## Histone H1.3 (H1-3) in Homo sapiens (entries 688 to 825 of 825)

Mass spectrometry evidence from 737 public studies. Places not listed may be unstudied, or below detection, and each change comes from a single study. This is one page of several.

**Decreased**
iPSC-derived endothelial cells (day 21) vs undifferentiated iPSCs [human iPSC-derived endothelial cells vs human induced pluripotent stem cells]: 6.2× (n=3)
day 21 of neuronal differentiation vs undifferentiated iPSCs [human KOLF2.1J iPSCs differentiated into neurons in culture]: 2× (n=5)
day 28 of neuronal differentiation vs undifferentiated iPSCs [human KOLF2.1J iPSCs differentiated into neurons in culture]: 2.2× (n=5)
ATP6V1E1 knockdown vs non-targeting control [lysosomes isolated by Lyso-IP from human K562 CRISPRi cells (total lysosomal extract)]: 4.4× (n=3)
imatinib-resistant ImR vs parental K562, both drug-free [human K562 chronic myeloid leukemia cells and their imatinib-resistant derivative ImR]: 2.2× (n=4)
differentiation day 3 (72 h) vs proliferating myoblasts (day -1) [immortalized human KM155C25 skeletal muscle satellite cells]: 1.3× (n=3)
differentiation day 4 (96 h) vs proliferating myoblasts (day -1) [immortalized human KM155C25 skeletal muscle satellite cells]: 1.3× (n=3)
hepatocellular carcinoma vs intrahepatic cholangiocarcinoma on normal liver [fresh-frozen tumour tissue from patients with liver or bile duct cancers]: 1.7× (n=6)
LNCaP prostate cancer cells vs benign RWPE-1 cells, both in MEM [human LNCaP prostate cancer cells vs human RWPE-1 benign prostate epithelial cells]: quantified only in RWPE-1 MEM (n=3)
TGF-β1 (10 days) vs untreated [human MCF10A cells]: 2× (n=2)
miR-200c knockout vs wild type, both treated with 5 µM doxorubicin for 6 h [human MCF7 breast cancer cells]: 1.8× (n=3)
TR-57 (150 nM, 48 h) vs DMSO vehicle [human MDA-MB-231 triple-negative breast cancer cells]: 2.7× (n=11)
MDA-MB-231 triple-negative breast cancer cells vs non-tumorigenic MCF-10A cells [human MDA-MB-231 breast cancer cells vs human MCF-10A breast epithelial cells]: 34× (n=9)
CPYPP (10 µM, 24 h) vs untreated [human MDA-MB-435 cells]: 1.7× (n=2)
talazoparib (50 nM, 48 h) vs DMSO [human MEL202 uveal melanoma cells with SF3B1 R625G mutation]: 1.5× (n=3)
formalin-fixed paraffin-embedded vs fresh frozen preservation [WHO grade I meningioma tumour tissue from patients]: 2.9× (n=8)
doxycycline-induced EWSR1-FLI1 knockdown vs untreated [human MHH-ES-1 Ewing sarcoma cells with doxycycline-inducible EWSR1-FLI1 shRNA]: 7.7× (n=3)
IGF1 supplementation vs none, day 3 of differentiation [primary human myotubes differentiated in culture from skeletal muscle myoblasts in serum-free medium]: 1.8× (n=4)
IGF1 supplementation vs none, day 5 of differentiation [primary human myotubes differentiated in culture from skeletal muscle myoblasts in serum-free medium]: 2.2× (n=4)
IGF1 supplementation vs none, day 7 of differentiation [primary human myotubes differentiated in culture from skeletal muscle myoblasts in serum-free medium]: 1.9× (n=4)
IGF1 supplementation vs none, day 8 of differentiation [primary human myotubes differentiated in culture from skeletal muscle myoblasts in serum-free medium]: 2.3× (n=4); this study has 4 more such comparisons
KANSL2 overexpression vs empty-vector control [human NCI-H929 multiple myeloma cells]: 1.7× (n=4)
RMC-7977 (168 h) vs DMSO [human PANC-1 pancreatic cancer cells]: 3.3× (n=3)
PC3 prostate cancer cells vs benign RWPE-1 cells, both in MEM [human PC3 prostate cancer cells vs human RWPE-1 benign prostate epithelial cells]: 4.3× (n=3)
JNJ-64619178 plus indisulam (96 h) vs DMSO [human PSN1 pancreatic cancer cells]: 1.9× (n=8)
day 8 vs day 0 of neuronal induction, 2D culture [human ReNcell neural stem cells differentiated into neurons]: 1.9× (n=2)
day 18 vs day 0 of neuronal induction, 2D culture [human ReNcell neural stem cells differentiated into neurons]: 2.6× (n=2)
day 8 vs day 0 of neuronal induction, 3D culture [human ReNcell neural stem cells differentiated into neurons]: 1.4× (n=2)
day 18 vs day 0 of neuronal induction, 3D culture [human ReNcell neural stem cells differentiated into neurons]: 5.7× (n=2)
FT671 vs DMSO, undifferentiated [human SH-SY5Y neuroblastoma cells]: 1.9× (n=3)
ST8Sia2 siRNA silencing vs transfection reagent alone, both infected with T. cruzi [human SH-SY5Y neuroblastoma cells infected with Trypanosoma cruzi]: 3× (n=3)
MZ1-resistant vs parental [human SUM159 breast cancer cells]: 2.4× (n=4)
Pladienolide B (1.5 nM, 48 h) vs untreated [human SW620 colorectal adenocarcinoma cells]: 2.3× (n=3)
chemotherapy vs DMSO [human SW620 colorectal adenocarcinoma cells expressing HLA-A*03:01]: 1.9× (n=3)
GPX1 shRNA knockdown vs non-targeting control shRNA [human T-5H-FC#1 myxoid liposarcoma model cells transduced with lentiviral shRNA, grown as adherent monolayer cultures]: 2.4× (n=3)
type B3 thymoma vs type A thymoma [human thymus tissue]: 4.2× (n=5)
temozolomide for 6 days vs untreated [human U251 glioblastoma cells under continuous temozolomide treatment]: 2.7× (n=5)
temozolomide for 13 days vs untreated [human U251 glioblastoma cells under continuous temozolomide treatment]: 1.6× (n=5)
TNF plus Smac mimetic plus IDN-6556 (3 h) vs untreated [culture supernatant of human U937 cells]: 2.3× (n=4)
IDN-6556 added to TNF plus Smac mimetic (3 h) [culture supernatant of human U937 cells]: 3.8× (n=4)
TNF plus Smac mimetic plus IDN-6556 (7 h) vs untreated [culture supernatant of human U937 cells]: 2.9× (n=4)
IDN-6556 added to TNF plus Smac mimetic (7 h) [culture supernatant of human U937 cells]: 7.1× (n=4)
TBXT-inhibiting DARPin D4 vs control DARPin E3_5, both with non-targeting sgRNA [human UM-Chor1 chordoma cells expressing Cas9]: 3.4× (n=3)
TBXT-inhibiting DARPin D4 vs control DARPin E3_5, both with IGFBP3 knockout [human UM-Chor1 chordoma cells expressing Cas9]: 2.6× (n=3)
osteoblastic vs osteolytic prostate cancer bone metastasis [decalcified lumbar vertebral cancellous bone from human cadavers]: 2.4× (n=14)
aging vs control [human WI-38 fibroblast cells]: 22×
miR-141 overexpression vs scrambled control [human WPMY-1 prostate stromal cells]: 2.9× (n=3)

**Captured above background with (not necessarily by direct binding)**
anti-SND1 pull-down vs IgG, uninfected cells [co-immunoprecipitations from human A549-ACE2 cells]: 3.8× (n=2)
TCL1A antibody pull-down vs IgG isotype control [immunoprecipitates from human chronic lymphocytic leukemia cells vs immunoprecipitates from human B-cell lysates]: 2.7× (n=3)
10 µM EdU vs no EdU [EdU-labelled chromatin pull-downs from human cultured cells]: 18× (n=3)
1 µM EdU vs no EdU [EdU-labelled chromatin pull-downs from human cultured cells]: 19× (n=3)
modified AMANZI A RNA pull-down vs sense control RNA pull-down [RNA pull-downs from nuclear extract of human cultured cells]: 2.5× (n=3)
unmodified AMANZI A RNA pull-down vs sense control RNA pull-down [RNA pull-downs from nuclear extract of human cultured cells]: 2.9× (n=3)
Sid bait pull-down vs resin without bait, untreated cells [Sid-bait resin pull-downs from human cultured cells]: quantified only in untreated, Sid (n=3)
EED pull-down vs IgG control, cycling cells [anti-EED pull-downs from human fibroblasts vs anti-IgG pull-downs from human fibroblasts]: quantified only in Cycling EED (n=3)
EZH1 pull-down vs IgG control, cycling cells [anti-EZH1 pull-downs from human fibroblasts vs anti-IgG pull-downs from human fibroblasts]: quantified only in Cycling EZH1 (n=3)
wild-type HA-N-MYC pull-down vs control pull-down [anti-HA pull-downs from human HEK293 cells]: 4.2× (n=2)
P44L HA-N-MYC pull-down vs control pull-down [anti-HA pull-downs from human HEK293 cells]: 3.6× (n=2)
EHMT2-BirA*Flag pull-down vs BirA*Flag alone [streptavidin pull-downs from human HEK293 cells]: 6.8× (n=3)
RIPK2-miniTurbo pull-down vs GFP-miniTurbo, both DMSO [streptavidin pull-downs of miniTurbo proximity labelling in human Flp-In T-REx 293 cells]: 2.2× (n=3)
anti-CCT3 IP vs mock IgG IP, nuclear fraction [pull-downs from the nuclear fraction of DSP-crosslinked human HEK293-F cells]: quantified only in nucleus CCT3 (n=4)
nucleosome pull-down vs empty beads [streptavidin-bead pull-downs from human HEK293T cell lysate]: 64× (n=3)
chromatosome (unmodified H1.2) pull-down vs empty beads [streptavidin-bead pull-downs from human HEK293T cell lysate]: 100× (n=3)
EPHA2-BirA*-FLAG BioID vs YFP-BirA*-FLAG control [streptavidin pull-downs from human HEK293 T-REx cells expressing BirA*-FLAG fusions, induced with tetracycline and treated with biotin]: quantified only in EPHA2 BioID (n=3)
anti-DCAF1 pull-down vs IgG pull-down, VPR08 (150)-treated cells [immunoprecipitates from human JJN3 myeloma cells]: quantified only in DCAF1 VPR08 150 (n=3)
BirA-TAZ pull-down vs BirA empty [streptavidin BioID pull-downs from human LX-2 hepatic stellate cells]: 2.1× (n=3)
EVI1 IP vs IgG IP, in 4x PLASS control cells [anti-EVI1 immunoprecipitates from nuclear lysates of human MUTZ3 cells vs IgG control immunoprecipitates from nuclear lysates of human MUTZ3 cells]: 2.9× (n=3)
EVI1 IP vs IgG IP, in 4x PLDLS cells [anti-EVI1 immunoprecipitates from nuclear lysates of human MUTZ3 cells vs IgG control immunoprecipitates from nuclear lysates of human MUTZ3 cells]: 4.9× (n=3)
HPV16 E6 co-immunoprecipitation vs empty vector control [E6 co-immunoprecipitations from human normal oral keratinocytes]: 2.1× (n=4)
HPV16 E7 IP vs empty-vector IP [E7 co-immunoprecipitates from human normal oral keratinocytes transduced with HPV16 E7 or empty vector]: 2.1× (n=3)
StcE E447D pull-down vs unenriched lysate [StcE E447D mucin pull-downs from human SK-BR-3 breast cancer cell lysate vs human SK-BR-3 breast cancer cell lysate]: 17× (n=3)
surface-biotinylated capture vs control capture, normoxia [streptavidin pull-downs from human U87MG glioma cells]: quantified only in Surface normoxia (n=3)
ARID1A antibody pull-down vs IgG control [anti-ARID1A co-immunoprecipitations from human UROtsa urothelial cells]: 12× (n=3)

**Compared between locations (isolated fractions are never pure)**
late vs early endosomes, infected without amphotericin B [Homo sapiens A549 cells]: 1.9× higher (n=3)
nucleus vs cytosol, resting cells [Homo sapiens CD4+ T cells]: 33× higher (n=3)
cortical plate vs ventricular zone [microdissected layers of human developing neocortex]: 2.5× lower (n=4, technical repeats)
cultured fibroblasts vs cultured keratinocytes [Homo sapiens]: 7.4× lower (n=5)
epithelium overlying fibroblastic foci vs IPF alveoli [laser-capture microdissected formalin-fixed lung tissue from humans]: 2.1× lower (n=11)
foreskin fibroblasts vs H9 embryonic stem cells [Homo sapiens]: 1.7× lower (n=3)
foreskin fibroblasts vs HS980 embryonic stem cells [Homo sapiens]: 2.3× lower (n=3)
nuclear vs cytoplasmic fraction, mock-infected [Homo sapiens foreskin fibroblasts]: 2.7× higher (n=3)
yellow vs red HAVOC partition [FFPE IDH-wild-type glioblastoma tissue sections]: 1.6× lower (n=3)
immortalized HCMEC/D3 cells vs primary HBMVEC [Homo sapiens]: 4.1× higher (n=3)
nuclear fraction vs cytoplasmic fraction [Homo sapiens HEK293F cells]: 58× higher (n=4)
microsomes vs cell lysate [human HEK293T cells expressing cleavable epitope-tagged REEP5]: 3.7× higher (n=3)
HepG2 cells vs PH5CH hepatocytes [Homo sapiens]: 45× lower (n=3)
HLE cells vs PH5CH hepatocytes [Homo sapiens]: 5.1× lower (n=3)
HUVECs vs iPSCs [Homo sapiens]: 4× lower (n=3)
hiPS cells vs HEK293 cells, both carrying inducible KRAB-dCas9 [Homo sapiens]: 8.8× higher (n=3)
KURAMOCHI vs OVSAHO cells [Homo sapiens]: quantified only in OVSAHO (n=6)
KURAMOCHI vs NIHOVCAR3 cells [Homo sapiens]: quantified only in NIHOVCAR3 (n=6)
KURAMOCHI vs CAOV3 cells [Homo sapiens]: quantified only in CAOV3 (n=6)
CD44-negative GLAST-negative oligodendrocyte-like cells vs CD44-positive GLAST-positive astrocyte-like cells [sorted cells of the IDH1-mutant astrocytoma-derived line LGG275 after growth factor withdrawal]: quantified only in oligodendrocyte-like (n=3)
nucleus vs whole cell input [human neural stem cells]: 1.8× higher (n=4)
nucleus vs cytosol [human neural stem cells]: 5.6× higher (n=4)
hSYN1::dTomato+ neurons vs SOX2::EGFP+ progenitors at day 60 [Homo sapiens]: 1.5× lower (n=3)
hSYN1::dTomato+ neurons vs SOX2::EGFP+ progenitors at day 90 [Homo sapiens]: 1.4× lower (n=3)
hSYN1::dTomato+ neurons vs SOX2::EGFP+ progenitors at day 120 [Homo sapiens]: 1.4× lower (n=3)
regulatory T cells vs conventional CD4+ T cells [Homo sapiens]: 2× lower (n=3)
spinal cord vs cerebral cortex [formalin-fixed paraffin-embedded mid-gestation human fetal brain tissue (14-16 gestational weeks)]: 4.8× lower (n=6)

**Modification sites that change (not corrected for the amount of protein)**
K149 acetylation (P16402): KANSL2 knockout vs wild type [human JJN3 multiple myeloma cells]: 1.7× lower (n=4)
K188 acetylation (P16402): MS-275 (3 µM, 24 h) vs untreated [human HAP1 cells]: 2.2× higher (n=3)
S189 phosphorylation (P16402): vvDD-IL2 vaccinia virus infection vs mock [human PANC-1 pancreatic carcinoma cells]: 2.1× lower (n=4)
S2 phosphorylation (P16402): MitoQ vs untreated [human BE(2)-C MYCN-amplified neuroblastoma cells]: 38× higher (n=3)
S2 phosphorylation (P16402): z-VAD-FMK added to carfilzomib vs carfilzomib alone [human MM.1S multiple myeloma cells]: 1.9× lower (n=3)
S2 phosphorylation (P16402): cisplatin for 24 h vs untreated, V5 control cells [human OVCAR5 ovarian cancer cells]: 1.9× lower (n=4)
S2 phosphorylation (P16402): cisplatin for 24 h vs untreated, V5-CT45 cells [human OVCAR5 ovarian cancer cells]: 2.9× lower (n=4)
S2 phosphorylation (P16402): TNF plus Smac mimetic plus IDN-6556 vs TNF plus Smac mimetic (3 h) [human U937 cells (control clones)]: 4.3× lower (n=7)
S56 phosphorylation (P16402): 10% serum (10 min) vs untreated [human HaCaT cells]: 11× lower (n=4)
T147 phosphorylation (P16402): HBSS starvation (1 h) vs fed DMEM [human A549 cells]: 1.9× lower (n=6)
T147 phosphorylation (P16402): 30 min anti-IgM stimulation vs unstimulated, both with DMSO solvent [human BL-2 Burkitt lymphoma cells]: 1.9× lower (n=2)
T147 phosphorylation (P16402): activation for 6 h vs unstimulated [human Jurkat T cells]: 2.1× higher (n=3)
T147 phosphorylation (P16402): activation for 18 h vs unstimulated [human Jurkat T cells]: 2.3× higher (n=3)
T147 phosphorylation (P16402): MRTX1257 (24 h) vs DMSO [human MIA PaCa-2 pancreatic cancer cells]: 3.4× lower (n=4)
T147 phosphorylation (P16402): vvDD-IL2 vaccinia virus infection vs mock [human PANC-1 pancreatic carcinoma cells]: 3.3× lower (n=4)
T147 phosphorylation (P16402): copanlisib (24 h) vs vehicle control (24 h) [human pancreatic ductal adenocarcinoma cells]: 3.2× lower (n=3)
T147 phosphorylation (P16402): copanlisib plus subasumstat (24 h) vs vehicle control (24 h) [human pancreatic ductal adenocarcinoma cells]: 3.2× lower (n=3)
T147 phosphorylation (P16402): 4 days vs 0 min of differentiation [human pluripotent stem cells differentiating into cerebral organoids]: 1.3× higher (n=4)
T147 phosphorylation (P16402): MRTX1257 (24 h) vs DMSO [human SW837 colorectal cancer cells]: 1.4× lower (n=4)
T147 phosphorylation (P16402): MRTX1257 (72 h) vs DMSO [human SW837 colorectal cancer cells]: 2.3× lower (n=4)
T18 phosphorylation (P16402): HBSS starvation (1 h) vs fed DMEM [human A549 cells]: 1.8× lower (n=6)
T18 phosphorylation (P16402): vincristine vs untreated [human BE(2)-C MYCN-amplified neuroblastoma cells]: 2.7× higher (n=3)
T18 phosphorylation (P16402): 30 min anti-IgM stimulation vs unstimulated, both with DMSO solvent [human BL-2 Burkitt lymphoma cells]: 1.6× lower (n=2)
T18 phosphorylation (P16402): orthochromatic stage vs polychromatophilic stage [FACS-sorted erythroid cells from in vitro differentiation of human CD34+ hematopoietic stem and progenitor cells]: 3.4× lower (n=4)
T18 phosphorylation (P16402): activation for 15 min vs unstimulated [human Jurkat T cells]: 1.5× lower (n=3)
T18 phosphorylation (P16402): activation for 6 h vs unstimulated [human Jurkat T cells]: 1.7× higher (n=3)
T18 phosphorylation (P16402): cisplatin for 24 h vs untreated, V5 control cells [human OVCAR5 ovarian cancer cells]: 2.6× lower (n=4)
T18 phosphorylation (P16402): cisplatin for 24 h vs untreated, V5-CT45 cells [human OVCAR5 ovarian cancer cells]: 2.6× lower (n=4)
T18 phosphorylation (P16402): vvDD-IL2 vaccinia virus infection vs mock [human PANC-1 pancreatic carcinoma cells]: 2× lower (n=4)
T18 phosphorylation (P16402): copanlisib (24 h) vs vehicle control (24 h) [human pancreatic ductal adenocarcinoma cells]: 2.8× lower (n=3)
T18 phosphorylation (P16402): copanlisib plus subasumstat (24 h) vs vehicle control (24 h) [human pancreatic ductal adenocarcinoma cells]: 2.8× lower (n=3)
T18 phosphorylation (P16402): SCF (8 min) vs untreated [human skin-derived mast cells cultured from skin]: 1.5× lower (n=3)
T18 phosphorylation (P16402): SCF (8 min) vs untreated [human skin-derived mast cells cultured from foreskin tissue]: 1.5× lower (n=3)
T18 phosphorylation (P16402): LB-100 (4 µM, 12 h) vs untreated [human SW-480 colorectal adenocarcinoma cells]: 2.1× higher (n=4)
T180 phosphorylation (P16402): HBSS starvation (1 h) vs fed DMEM [human A549 cells]: 2.2× lower (n=6)
T4 phosphorylation (P16402): MitoQ vs untreated [human BE(2)-C MYCN-amplified neuroblastoma cells]: quantified only in MitoQ (n=3)
T4 phosphorylation (P16402): copanlisib plus subasumstat (24 h) vs vehicle control (24 h) [human pancreatic ductal adenocarcinoma cells]: 1.7× lower (n=3)
T46 phosphorylation (P16402): 10% serum (10 min) vs untreated [human HaCaT cells]: 9.4× lower (n=4)